Caenorhabditis elegans elb-1 ELongin B [G5ECR7]

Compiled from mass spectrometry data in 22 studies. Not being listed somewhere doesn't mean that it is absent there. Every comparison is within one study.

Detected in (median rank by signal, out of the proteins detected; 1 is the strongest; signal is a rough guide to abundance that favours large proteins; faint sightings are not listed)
* embryo — rank 640 of 1900 (1 study)
* whole body — rank 1100 of 4900 (6 studies, 480 to 2200)
* whole organism — rank 1100 of 4100 (6 studies, 780 to 2300)
* gonad — rank 1200 of 2500 (1 study)
* dauer larva — rank 1400 of 3100 (1 study)
* adult worm — rank 1200 of 2100 (1 study)
* young adult — rank 1900 of 4900 (1 study)
* whole animal — rank 1800 of 4300 (3 studies, 820 to 2000)
* larva — rank 1600 of 3300 (1 study)
* intestine — rank 1300 of 2100 (1 study)

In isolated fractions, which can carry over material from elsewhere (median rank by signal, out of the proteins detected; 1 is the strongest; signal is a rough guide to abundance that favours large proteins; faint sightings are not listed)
* whole-animal lysate, soluble fraction — rank 780 of 4000 (1 study)

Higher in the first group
* day 15 vs day 1 of adulthood, wild type [whole adult C. elegans worms]: 1.7× (n=4)

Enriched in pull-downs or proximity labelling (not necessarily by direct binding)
* GCN-1 pull-down vs N2 control [GFP-Trap pull-downs from Caenorhabditis elegans]: quantified only in GCN-1 IP (n=3)